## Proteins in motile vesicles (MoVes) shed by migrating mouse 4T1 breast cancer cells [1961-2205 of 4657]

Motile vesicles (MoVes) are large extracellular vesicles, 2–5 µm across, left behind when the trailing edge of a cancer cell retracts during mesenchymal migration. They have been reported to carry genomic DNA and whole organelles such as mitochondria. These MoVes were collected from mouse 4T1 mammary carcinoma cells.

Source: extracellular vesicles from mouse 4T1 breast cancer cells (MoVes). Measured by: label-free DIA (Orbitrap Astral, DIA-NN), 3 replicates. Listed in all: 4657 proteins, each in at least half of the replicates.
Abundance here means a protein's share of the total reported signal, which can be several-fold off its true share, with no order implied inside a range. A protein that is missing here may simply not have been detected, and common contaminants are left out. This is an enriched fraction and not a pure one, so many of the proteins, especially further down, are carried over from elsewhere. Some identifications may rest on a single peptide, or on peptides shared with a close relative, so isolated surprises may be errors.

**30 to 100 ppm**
Abcc4 ATP-binding cassette sub-family C member 4 [E9Q236] | usual location: basolateral cell membrane and apical cell membrane
Abcd3 ATP-binding cassette sub-family D member 3 [P55096] | usual location: peroxisome
Abr Active breakpoint cluster region-related protein [Q5SSL4] | usual location: cell projection and dendritic spine
Acox1 Peroxisomal acyl-coenzyme A oxidase 1 [Q9R0H0] | usual location: peroxisome
Acsl1 Long-chain-fatty-acid--CoA ligase 1 [P41216] | usual location: mitochondrion and peroxisome
Adprs ADP-ribosylhydrolase ARH3 [Q8CG72] | usual location: nucleus and cytoplasm
Ankle1 Ankyrin repeat and LEM domain-containing protein 1 [A8VU90] | usual location: cytoplasm and nucleus
Antkmt Adenine nucleotide translocase lysine N-methyltransferase [Q501J2] | usual location: mitochondrion
Atp13a3 Polyamine-transporting ATPase 13A3 [Q5XF89] | usual location: recycling endosome membrane and early endosome membrane
B3galt6 Beta-1,3-galactosyltransferase 6 [Q91Z92] | usual location: Golgi
B3gat3 Galactosylgalactosylxylosylprotein 3-beta-glucuronosyltransferase 3 [P58158] | usual location: Golgi
Bnip3l BCL2/adenovirus E1B 19 kDa protein-interacting protein 3-like [Q9Z2F7] | usual location: nucleus and endoplasmic reticulum
Capn5 Calpain-5 [O08688]
Caprin1 Caprin-1 [Q60865] | usual location: cytoplasm and cytoplasmic ribonucleoprotein granule
Cd109 CD109 antigen [Q8R422] | usual location: cell membrane
Cdk1 Cyclin-dependent kinase 1 [P11440] | usual location: nucleus and cytoplasm
Copb2 Coatomer subunit beta' [O55029] | usual location: cytoplasm and cytosol
Cox18 Cytochrome c oxidase assembly protein COX18, mitochondrial [Q8VC74] | usual location: mitochondrion
Cox20 Cytochrome c oxidase assembly protein COX20, mitochondrial [Q9D7J4] | usual location: mitochondrion
Cux1 Protein CASP [P70403] | usual location: Golgi
Cyth2 Cytohesin-2 [P63034] | usual location: cell membrane and cytoplasm
Dbi Acyl-CoA-binding protein [P31786] | usual location: endoplasmic reticulum and Golgi
Ddt D-dopachrome decarboxylase [O35215] | usual location: cytoplasm
Ddx6 Probable ATP-dependent RNA helicase DDX6 [P54823] | usual location: cytoplasm and p-body
Degs1 Sphingolipid delta(4)-desaturase DES1 [O09005] | usual location: mitochondrion and endoplasmic reticulum
Dpagt1 UDP-N-acetylglucosamine--dolichyl-phosphate N-acetylglucosaminephosphotransferase [P42867] | usual location: endoplasmic reticulum
Dtymk Thymidylate kinase [P97930]
Eif2s3x Eukaryotic translation initiation factor 2 subunit 3, X-linked [Q9Z0N1] | usual location: cytoplasm and cytosol
Elob Elongin-B [P62869] | usual location: nucleus
Epb41 Protein 4.1 [P48193] | usual location: nucleus and cytoplasm
Fam53c Protein FAM53C [Q8BXQ8]
Fmnl1 Formin-like protein 1 [Q9JL26] | usual location: cytoplasm and cell membrane
Fzd2 Frizzled-2 [Q9JIP6] | usual location: membrane and cell membrane
Gatd3 Glutamine amidotransferase-like class 1 domain-containing protein 3, mitochondrial [Q9D172] | usual location: mitochondrion
Get3 ATPase GET3 [O54984] | usual location: cytoplasm and endoplasmic reticulum
Gipc1 PDZ domain-containing protein GIPC1 [Q9Z0G0] | usual location: cytoplasm and membrane
Grk6 G protein-coupled receptor kinase 6 [O70293] | usual location: membrane
Hsd17b8 (3R)-3-hydroxyacyl-CoA dehydrogenase [P50171] | usual location: mitochondrion
Hycc1 Hyccin [Q6P9N1] | usual location: cytoplasm and cytosol
Iba57 Iron-sulfur cluster assembly factor IBA57, mitochondrial [Q8CAK1] | usual location: mitochondrion
Itga1 Integrin alpha-1 [Q3V3R4] | usual location: membrane
Kdm1a Lysine-specific histone demethylase 1A [Q6ZQ88] | usual location: nucleus and chromosome
Kif5b Kinesin-1 heavy chain [Q61768] | usual location: cytoplasm and cytoskeleton
Lipa Lysosomal acid lipase/cholesteryl ester hydrolase [Q9Z0M5] | usual location: lysosome
Map1lc3b Microtubule-associated protein 1 light chain 3 beta [Q9CQV6] | usual location: cytoplasmic vesicle and autophagosome membrane
Mars2 Methionine--tRNA ligase, mitochondrial [Q499X9] | usual location: mitochondrion
Mcts1 Malignant T-cell-amplified sequence 1 [Q9DB27] | usual location: cytoplasm
Mcub Calcium uniporter regulatory subunit MCUb, mitochondrial [Q810S1] | usual location: mitochondrion
Mdp1 Magnesium-dependent phosphatase 1 [Q9D967]
Me1 NADP-dependent malic enzyme [P06801] | usual location: cytoplasm
Memo1 Protein MEMO1 [Q91VH6]
Mfsd1 Lysosomal dipeptide transporter MFSD1 [Q9DC37] | usual location: lysosome
Mfsd5 Molybdate-anion transporter [Q921Y4] | usual location: cell membrane
Ndst2 Bifunctional heparan sulfate N-deacetylase/N-sulfotransferase 2 [P52850] | usual location: Golgi
Nectin1 Nectin-1 [Q9JKF6] | usual location: cell membrane and cell junction
Nedd4l E3 ubiquitin-protein ligase NEDD4-like [Q8CFI0] | usual location: cytoplasm and Golgi
Nmt1 Glycylpeptide N-tetradecanoyltransferase 1 [O70310] | usual location: cytoplasm and cytosol
Nptxr Neuronal pentraxin receptor [Q99J85] | usual location: membrane
Nrdc Nardilysin [Q8BHG1] | usual location: mitochondrion and cell projection
Oaf Out at first protein homolog [Q8QZR4]
Oxnad1 Oxidoreductase NAD-binding domain-containing protein 1 [Q8VE38]
Pcolce Procollagen C-endopeptidase enhancer 1 [Q61398] | usual location: secreted
Pdap1 28 kDa heat- and acid-stable phosphoprotein [Q3UHX2]
Pgam5 Serine/threonine-protein phosphatase PGAM5, mitochondrial [Q8BX10] | usual location: mitochondrion
Pi4ka Phosphatidylinositol 4-kinase alpha [E9Q3L2] | usual location: cytoplasm and cell membrane
Pkd2 Polycystin-2 [O35245] | usual location: cell projection and cilium membrane
Polr2a DNA-directed RNA polymerase II subunit RPB1 [P08775] | usual location: nucleus and cytoplasm
Prodh Proline dehydrogenase 1, mitochondrial [Q9WU79] | usual location: mitochondrion
Prps1 Ribose-phosphate pyrophosphokinase 1 [Q9D7G0]
Psmd8 26S proteasome non-ATPase regulatory subunit 8 [Q9CX56]
Rab34 Ras-related protein Rab-34 [Q64008] | usual location: cytoplasm and Golgi
Rangap1 Ran GTPase-activating protein 1 [P46061] | usual location: cytoplasm and nucleus
Rheb GTP-binding protein Rheb [Q921J2] | usual location: endomembrane system and lysosome
Rpl13a Large ribosomal subunit protein uL13 [P19253] | usual location: cytoplasm
Rpl14 Large ribosomal subunit protein eL14 [Q9CR57] | usual location: cytoplasm
Rpl34 Large ribosomal subunit protein eL34 [Q9D1R9] | usual location: cytoplasm and cytosol
Rpl9 Large ribosomal subunit protein uL6 [P51410] | usual location: cytoplasm
Rps15a Small ribosomal subunit protein uS8 [P62245] | usual location: cytoplasm and nucleus
Rps17 Small ribosomal subunit protein eS17 [P63276] | usual location: cytoplasm and nucleus
Rps6 Small ribosomal subunit protein eS6 [P62754] | usual location: cytoplasm and nucleus
Rtn3 Reticulon-3 [Q9ES97] | usual location: endoplasmic reticulum and Golgi
Shtn1 Shootin-1 [Q8K2Q9] | usual location: perikaryon and cell projection
Skt Sickle tail protein [A2AQ25] | usual location: cytoplasm and cytoskeleton
Slc15a4 Solute carrier family 15 member 4 [Q91W98] | usual location: lysosome and endosome membrane
Slc25a32 Solute carrier family 25 member 32 [Q8BMG8] | usual location: mitochondrion
Slc25a40 Mitochondrial glutathione transporter SLC25A40 [Q8BGP6] | usual location: mitochondrion
Slc30a7 Zinc transporter 7 [Q9JKN1] | usual location: Golgi and cytoplasmic vesicle
Slc39a6 Zinc transporter ZIP6 [Q8C145] | usual location: cell membrane and cell projection
Snx2 Sorting nexin-2 [Q9CWK8] | usual location: early endosome membrane and cell projection
Sparc SPARC [P07214] | usual location: secreted and extracellular space
Stk24 Serine/threonine-protein kinase 24 [Q99KH8] | usual location: cytoplasm and nucleus
Stxbp2 Syntaxin-binding protein 2 [Q64324]
Timmdc1 Complex I assembly factor TIMMDC1, mitochondrial [Q8BUY5] | usual location: mitochondrion
Tln2 Talin-2 [Q71LX4] | usual location: cytoplasm and cell junction
Tlr2 Toll-like receptor 2 [Q9QUN7] | usual location: cell membrane and cytoplasmic vesicle
Tmem147 BOS complex subunit TMEM147 [Q9CQG6] | usual location: endoplasmic reticulum and nucleus
Tmem214 Transmembrane protein 214 [Q8BM55] | usual location: endoplasmic reticulum
Tom1 Target of Myb1 membrane trafficking protein [O88746] | usual location: cytoplasm and endosome membrane
Tomm40l Mitochondrial import receptor subunit TOM40B [Q9CZR3] | usual location: mitochondrion
Tomm5 Mitochondrial import receptor subunit TOM5 homolog [B1AXP6] | usual location: mitochondrion
Tor3a Torsin-3A [Q9ER38] | usual location: cytoplasm and endoplasmic reticulum
Trpm4 Transient receptor potential cation channel subfamily M member 4 [Q7TN37] | usual location: cell membrane and endoplasmic reticulum
Txnip Thioredoxin-interacting protein [Q8BG60] | usual location: cytoplasm
U2af2 Splicing factor U2AF 65 kDa subunit [P26369] | usual location: nucleus
Ube2m NEDD8-conjugating enzyme Ubc12 [P61082]
Ubl3 Ubiquitin-like protein 3 [Q9Z2M6] | usual location: cell membrane
Ubqln2 Ubiquilin-2 [Q9QZM0] | usual location: cytoplasm and nucleus
Ufm1 Ubiquitin-fold modifier 1 [P61961] | usual location: nucleus and cytoplasm
Usp14 Ubiquitin carboxyl-terminal hydrolase 14 [Q9JMA1] | usual location: cytoplasm and cell membrane
Ust Uronyl 2-sulfotransferase [Q8BUB6] | usual location: Golgi
Vamp3 Vesicle-associated membrane protein 3 [P63024] | usual location: early endosome membrane and recycling endosome membrane
Vars1 Valine--tRNA ligase [Q9Z1Q9]
Vkorc1 Vitamin K epoxide reductase complex subunit 1 [Q9CRC0] | usual location: endoplasmic reticulum
Vps35 Vacuolar protein sorting-associated protein 35 [Q9EQH3] | usual location: cytoplasm and membrane
Xpr1 Solute carrier family 53 member 1 [Q9Z0U0] | usual location: cell membrane
Zpr1 Zinc finger protein ZPR1 [Q62384] | usual location: nucleus and cytoplasm

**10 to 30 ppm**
Aacs Acetoacetyl-CoA synthetase [Q9D2R0] | usual location: cytoplasm and cytosol
Abhd17b Alpha/beta hydrolase domain-containing protein 17B [Q7M759] | usual location: cell membrane and recycling endosome membrane
Acadsb Short/branched chain specific acyl-CoA dehydrogenase, mitochondrial [Q9DBL1] | usual location: mitochondrion
Adsl Adenylosuccinate lyase [P54822]
Aldh3a1 Aldehyde dehydrogenase, dimeric NADP-preferring [P47739] | usual location: cytoplasm
Alg3 Dol-P-Man:Man(5)GlcNAc(2)-PP-Dol alpha-1,3-mannosyltransferase [Q8K2A8] | usual location: endoplasmic reticulum
Arpin Arpin [Q9D0A3] | usual location: cell projection and lamellipodium
Atf6b Cyclic AMP-dependent transcription factor ATF-6 beta [O35451] | usual location: endoplasmic reticulum and nucleus
B3galt4 Beta-1,3-galactosyltransferase 4 [Q9Z0F0] | usual location: Golgi
Bicd2 Protein bicaudal D homolog 2 [Q921C5] | usual location: Golgi and cytoplasm
Bltp2 Bridge-like lipid transfer protein family member 2 [Q5SYL3] | usual location: cell membrane and endoplasmic reticulum
Bzw2 eIF5-mimic protein 1 [Q2L4X1] | usual location: cytoplasm
Carm1 Histone-arginine methyltransferase CARM1 [Q9WVG6] | usual location: nucleus and cytoplasm
Casp6 Caspase-6 [O08738] | usual location: cytoplasm and nucleus
Ccdc167 Coiled-coil domain-containing protein 167 [Q9D162] | usual location: membrane
Cdc42bpb Serine/threonine-protein kinase MRCK beta [Q7TT50] | usual location: cytoplasm and cell membrane
Cds2 Phosphatidate cytidylyltransferase 2 [Q99L43] | usual location: endoplasmic reticulum
Celsr2 Cadherin EGF LAG seven-pass G-type receptor 2 [Q9R0M0] | usual location: cell membrane
Cert1 Ceramide transfer protein [Q9EQG9] | usual location: cytoplasm and Golgi
Chp1 Calcineurin B homologous protein 1 [P61022] | usual location: nucleus and cytoplasm
Coq4 Ubiquinone biosynthesis protein COQ4 homolog, mitochondrial [Q8BGB8] | usual location: mitochondrion
Cox15 Heme A synthase COX15 [Q8BJ03] | usual location: mitochondrion
Cpne1 Copine-1 [Q8C166] | usual location: nucleus and cytoplasm
Csk Tyrosine-protein kinase CSK [P41241] | usual location: cytoplasm and cell membrane
D17h6s53e Uncharacterized protein C6orf47 homolog [Q9Z1R4]
Dhcr24 Delta(24)-sterol reductase [Q8VCH6] | usual location: endoplasmic reticulum and Golgi
Dis3 Exosome complex exonuclease RRP44 [Q9CSH3] | usual location: cytoplasm and nucleus
Dlg3 Disks large homolog 3 [P70175]
Dync1h1 Cytoplasmic dynein 1 heavy chain 1 [Q9JHU4] | usual location: cytoplasm and cytoskeleton
Efnb1 Ephrin-B1 [P52795] | usual location: cell membrane and membrane raft
Ehbp1l1 EH domain-binding protein 1-like protein 1 [Q99MS7] | usual location: endosome and recycling endosome
Eif1 Eukaryotic translation initiation factor 1 [P48024] | usual location: cytoplasm
Eif3e Eukaryotic translation initiation factor 3 subunit E [P60229] | usual location: cytoplasm and nucleus
Eif3k Eukaryotic translation initiation factor 3 subunit K [Q9DBZ5] | usual location: nucleus and cytoplasm
Eif4e Eukaryotic translation initiation factor 4E [P63073] | usual location: cytoplasm and p-body
Erbin Erbin [Q80TH2] | usual location: cell junction and hemidesmosome
Fdx1 Adrenodoxin, mitochondrial [P46656] | usual location: mitochondrion
Fen1 Flap endonuclease 1 [P39749] | usual location: nucleus and nucleolus
Frmd4a FERM domain-containing protein 4A [Q8BIE6] | usual location: cytoplasm and cytoskeleton
Furin Furin [P23188] | usual location: Golgi and cell membrane
Gbp3 Guanylate-binding protein 3 [Q61107] | usual location: cytoplasm and perinuclear region
Gdi1 Rab GDP dissociation inhibitor alpha [P50396] | usual location: cytoplasm and Golgi
Gfus GDP-L-fucose synthase [P23591]
Gng2 Guanine nucleotide-binding protein G(I)/G(S)/G(O) subunit gamma-2 [P63213] | usual location: cell membrane
Gnptg N-acetylglucosamine-1-phosphotransferase subunit gamma [Q6S5C2] | usual location: secreted and Golgi
Hmgcl Hydroxymethylglutaryl-CoA lyase, mitochondrial [P38060] | usual location: mitochondrion and peroxisome
Hnrnpa1 Heterogeneous nuclear ribonucleoprotein A1 [P49312] | usual location: nucleus and cytoplasm
Hnrnpk Heterogeneous nuclear ribonucleoprotein K [P61979] | usual location: cytoplasm and nucleus
Htatip2 Protein HTATIP2 [Q9Z2G9] | usual location: cytoplasm
Icam1 Intercellular adhesion molecule 1 [P13597] | usual location: membrane
Ids Iduronate 2-sulfatase [Q08890] | usual location: lysosome
Inhba Inhibin beta A chain [Q04998] | usual location: secreted
Itfg1 T-cell immunomodulatory protein [Q99KW9] | usual location: secreted and membrane
Itpr1 Inositol 1,4,5-trisphosphate-gated calcium channel ITPR1 [P11881] | usual location: endoplasmic reticulum and cytoplasmic vesicle
Jak1 Tyrosine-protein kinase JAK1 [P52332] | usual location: endomembrane system
Kif20b Kinesin-like protein KIF20B [Q80WE4] | usual location: nucleus and cytoplasm
Klc3 Kinesin light chain 3 [Q91W40] | usual location: cytoplasm and cytoskeleton
Lamtor2 Ragulator complex protein LAMTOR2 [Q9JHS3] | usual location: late endosome membrane and lysosome
Ldah Lipid droplet-associated hydrolase [Q8BVA5] | usual location: lipid droplet and endoplasmic reticulum
Lias Lipoyl synthase, mitochondrial [Q99M04] | usual location: mitochondrion
Ltbr Tumor necrosis factor receptor superfamily member 3 [P50284] | usual location: membrane
Ly6e Lymphocyte antigen 6E [Q64253] | usual location: cell membrane
Marcks Myristoylated alanine-rich C-kinase substrate [P26645] | usual location: cell membrane and cytoplasm
Mark2 Serine/threonine-protein kinase MARK2 [Q05512] | usual location: cell membrane and lateral cell membrane
Mcee Methylmalonyl-CoA epimerase, mitochondrial [Q9D1I5] | usual location: mitochondrion
Mgat5 Alpha-1,6-mannosylglycoprotein 6-beta-N-acetylglucosaminyltransferase A [Q8R4G6] | usual location: Golgi and perikaryon
Mmab Corrinoid adenosyltransferase MMAB [Q9D273] | usual location: mitochondrion
Mob4 MOB-like protein phocein [Q6PEB6] | usual location: cytoplasm and perinuclear region
Msrb2 Methionine-R-sulfoxide reductase B2, mitochondrial [Q78J03] | usual location: mitochondrion
Mtatp6 ATP synthase F(0) complex subunit a [P00848] | usual location: mitochondrion
Mtg1 Mitochondrial ribosome-associated GTPase 1 [Q8R2R6] | usual location: mitochondrion
Mthfd2l Bifunctional methylenetetrahydrofolate dehydrogenase/cyclohydrolase 2, mitochondrial [D3YZG8] | usual location: mitochondrion
Nars1 Asparagine--tRNA ligase, cytoplasmic [Q8BP47] | usual location: cytoplasm
Neo1 Neogenin [P97798] | usual location: cell membrane
Nisch Nischarin [Q80TM9] | usual location: cell membrane and cytoplasm
Nudt13 NAD(P)H pyrophosphatase NUDT13, mitochondrial [Q8JZU0] | usual location: mitochondrion
Ovca2 Esterase OVCA2 [Q9D7E3]
Padi1 Protein-arginine deiminase type-1 [Q9Z185] | usual location: cytoplasm
Pdlim7 PDZ and LIM domain protein 7 [Q3TJD7] | usual location: cytoplasm and cytoskeleton
Pfkp ATP-dependent 6-phosphofructokinase, platelet type [Q9WUA3] | usual location: cytoplasm
Pla2g4a Cytosolic phospholipase A2 [P47713] | usual location: cytoplasm and Golgi
Ppp6r1 Serine/threonine-protein phosphatase 6 regulatory subunit 1 [Q7TSI3] | usual location: cytoplasm
Prkcd Protein kinase C delta type [P28867] | usual location: cytoplasm and perinuclear region
Psmc3 26S proteasome regulatory subunit 6A [O88685] | usual location: cytoplasm and nucleus
Ptp4a1 Protein tyrosine phosphatase type IVA 1 [Q63739] | usual location: cell membrane and early endosome
Ptpn11 Tyrosine-protein phosphatase non-receptor type 11 [P35235] | usual location: cytoplasm
Q99KU6 Bombesin receptor-activated protein C6orf89 homolog | usual location: Golgi and cytoplasm
Rab9a Ras-related protein Rab-9A [Q9R0M6] | usual location: cell membrane and endoplasmic reticulum
Rell1 RELT-like protein 1 [Q8K2J7] | usual location: cell membrane
Ror1 Inactive tyrosine-protein kinase transmembrane receptor ROR1 [Q9Z139] | usual location: membrane and cell projection
Rpl30 Large ribosomal subunit protein eL30 [P62889] | usual location: cytoplasm
Rpp38 Ribonuclease P protein subunit p38 [Q80UU2] | usual location: nucleus and nucleolus
Scamp3 Secretory carrier-associated membrane protein 3 [O35609] | usual location: membrane
Sdr39u1 Epimerase family protein SDR39U1 [Q5M8N4]
Septin9 Septin-9 [Q80UG5] | usual location: cytoplasm and cytoskeleton
Serpina3k Serine protease inhibitor A3K [P07759] | usual location: secreted
Sgta Small glutamine-rich tetratricopeptide repeat-containing protein alpha [Q8BJU0] | usual location: cytoplasm and nucleus
Sh3bgrl2 SH3 domain-binding glutamic acid-rich-like protein 2 [Q8BG73] | usual location: nucleus
Sh3bgrl3 SH3 domain-binding glutamic acid-rich-like protein 3 [Q91VW3] | usual location: cytoplasm and cytosol
Slc12a6 Solute carrier family 12 member 6 [Q924N4] | usual location: cell membrane and basolateral cell membrane
Smap1 Stromal membrane-associated protein 1 [Q91VZ6] | usual location: cell membrane
Smc1a Structural maintenance of chromosomes protein 1A [Q9CU62] | usual location: nucleus and chromosome
Smim7 Small integral membrane protein 7 [Q5RKS2] | usual location: membrane
Sntb2 Beta-2-syntrophin [Q61235] | usual location: membrane and cytoplasmic vesicle
Snx3 Sorting nexin-3 [O70492] | usual location: early endosome and cytoplasmic vesicle
Spns1 Protein spinster homolog 1 [Q8R0G7] | usual location: lysosome
Spr Sepiapterin reductase [Q64105] | usual location: cytoplasm
Stk11ip Serine/threonine-protein kinase 11-interacting protein [Q3TAA7] | usual location: cytoplasm
Stk39 STE20/SPS1-related proline-alanine-rich protein kinase [Q9Z1W9] | usual location: cytoplasm and nucleus
Strap Serine-threonine kinase receptor-associated protein [Q9Z1Z2] | usual location: cytoplasm and nucleus
Stx3 Syntaxin-3 [Q64704] | usual location: membrane and photoreceptor inner segment
Stxbp5 Syntaxin-binding protein 5 [Q8K400] | usual location: cytoplasm and cell membrane
Taok1 Serine/threonine-protein kinase TAO1 [Q5F2E8] | usual location: cytoplasm
Tatdn1 Deoxyribonuclease TATDN1 [Q6P8M1] | usual location: nucleus
Tax1bp1 Tax1-binding protein 1 homolog [Q3UKC1] | usual location: cytoplasm and mitochondrion
Tcp1 T-complex protein 1 subunit alpha [P11983] | usual location: cytoplasm and cytosol
Tmbim6 Bax inhibitor 1 [Q9D2C7] | usual location: endoplasmic reticulum
Tmem205 Transmembrane protein 205 [Q91XE8] | usual location: membrane
Tnfrsf23 Tumor necrosis factor receptor superfamily member 23 [Q9ER63] | usual location: cell membrane
Tusc3 Dolichyl-diphosphooligosaccharide--protein glycosyltransferase subunit TUSC3 [Q8BTV1] | usual location: endoplasmic reticulum
Twf1 Twinfilin-1 [Q91YR1] | usual location: cytoplasm and cytoskeleton
Ugp2 UTP--glucose-1-phosphate uridylyltransferase [Q91ZJ5] | usual location: cytoplasm
Utp20 Small subunit processome component 20 homolog [Q5XG71] | usual location: nucleus and nucleolus
Vapb Vesicle-associated membrane protein-associated protein B [Q9QY76] | usual location: endoplasmic reticulum
Vps13c Intermembrane lipid transfer protein VPS13C [Q8BX70] | usual location: mitochondrion and lipid droplet
Vps25 Vacuolar protein-sorting-associated protein 25 [Q9CQ80] | usual location: cytoplasm and endosome membrane
Vps37c Vacuolar protein sorting-associated protein 37C [Q8R105] | usual location: late endosome membrane
Wfs1 Wolframin [P56695] | usual location: endoplasmic reticulum and cytoplasmic vesicle
Yars1 Tyrosine--tRNA ligase, cytoplasmic [Q91WQ3] | usual location: cytoplasm and nucleus